Title: Q5U2Q3, Ester hydrolase C11orf54 homolog, Rattus norvegicus

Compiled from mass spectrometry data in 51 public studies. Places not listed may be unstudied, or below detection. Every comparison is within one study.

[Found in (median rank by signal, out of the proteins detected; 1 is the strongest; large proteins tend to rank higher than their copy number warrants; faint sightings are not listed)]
kidney; no. 180 of 4000 (6 studies, 85 to 250)
urine; no. 170 of 1900 (1 study)
INS-1 832/13 cells; no. 240 of 3200 (1 study)
kidney tubules; no. 380 of 5900 (1 study)
INS-1 cells; no. 420 of 5000 (1 study)
INS-1E cells; no. 400 of 2500 (1 study)
liver; no. 570 of 3000 (12 studies, middle half 390 to 690)
NR8383 cells; no. 940 of 6000 (1 study)
bronchoalveolar lavage fluid; no. 290 of 470 (1 study)
primary hepatocytes; no. 690 of 2200 (1 study)
glomerulus; no. 1200 of 6200 (1 study)
neurointermediate lobe of pituitary; no. 1300 of 7000 (1 study)
lung; no. 1200 of 5100 (3 studies, 990 to 1200)
spinal cord; no. 1300 of 4600 (2 studies, 1300 to 1400)
visual cortex; no. 910 of 1900 (1 study)
ovary; no. 1400 of 2400 (1 study)
cultured neuronal cells; no. 2300 of 6300 (1 study)
PC12 cells; no. 1300 of 1900 (1 study)
frontal cortex; no. 2600 of 6700 (1 study)
brain; no. 1900 of 3300 (5 studies, 1500 to 2400)
lateral septum; no. 2000 of 3800 (1 study)
trigeminal ganglion; no. 2300 of 4800 (1 study)
hippocampus; no. 2200 of 4400 (5 studies, 1600 to 2800)
nucleus accumbens; no. 2300 of 4600 (1 study)
neocortex; no. 1900 of 3300 (1 study)
thymus; no. 2200 of 3800 (1 study)
testis; no. 1900 of 2900 (3 studies, 1700 to 2300)
medial amygdala; no. 2400 of 4500 (1 study)
medial prefrontal cortex; no. 2600 of 4500 (1 study)
astrocytes; no. 2400 of 3700 (1 study)
cardiomyocytes; no. 3300 of 5500 (1 study)
cortical neurons; no. 3100 of 4700 (1 study)
heart; no. 3200 of 4600 (5 studies, 2500 to 4700)
bone marrow mesenchymal stromal cells; no. 4300 of 7300 (1 study)
heart primordium; no. 4600 of 7200 (1 study)

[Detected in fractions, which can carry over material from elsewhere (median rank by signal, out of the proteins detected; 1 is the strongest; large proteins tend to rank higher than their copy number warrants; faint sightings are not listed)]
juxtamedullary renal cortex, depleted of abundant proteins; no. 28 of 1500 (1 study)
outer renal cortex, depleted of abundant proteins; no. 35 of 1500 (1 study)

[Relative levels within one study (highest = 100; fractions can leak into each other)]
kidney 100, liver 31, lung 6, brain 3, down to heart 2
kidney 100, lung 7, testis 3
kidney 100, liver 46, brain 9, testis 7

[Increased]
ZSF1 obese HFpEF vs WKY control, in liver of rats: 2.5x (n=5)

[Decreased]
bile acid diet (1% w/w, 10 days) vs control diet, in colonic epithelial cells isolated from male Wistar Munich rats: 1.8x (n=5)

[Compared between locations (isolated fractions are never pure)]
brain vs liver, in Rattus norvegicus: 5.3x lower (n=3)
kidney vs lung, in Rattus norvegicus: 19x higher (n=8, technical repeats)
kidney vs liver, in Rattus norvegicus: 2.2x higher (n=3)
tubules vs glomeruli, after ex vivo perifusion, in Rattus norvegicus: 3.9x higher (n=3)
liver vs brain, in Rattus norvegicus: 10x higher (n=8, technical repeats)
lung vs kidney, in Rattus norvegicus: 15x lower (n=4)
testis vs liver, both fresh frozen, in Rattus norvegicus: 4.4x lower (n=4)
testis vs kidney, in Rattus norvegicus: 30x lower (n=4)
testis vs liver, in Rattus norvegicus: 5.8x lower (n=3)